NCU08607 (Endoplasmic reticulum-Golgi intermediate compartment protein) in Neurospora crassa [Q7SFL1]

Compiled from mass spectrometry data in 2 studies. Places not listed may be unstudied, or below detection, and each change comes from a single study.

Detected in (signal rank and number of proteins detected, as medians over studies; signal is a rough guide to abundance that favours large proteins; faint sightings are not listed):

  cultured cells [rank 680 of 3600 (1 study)]
  mycelium [rank 790 of 3600 (1 study)]
  conidia [rank 1300 of 3600 (1 study)]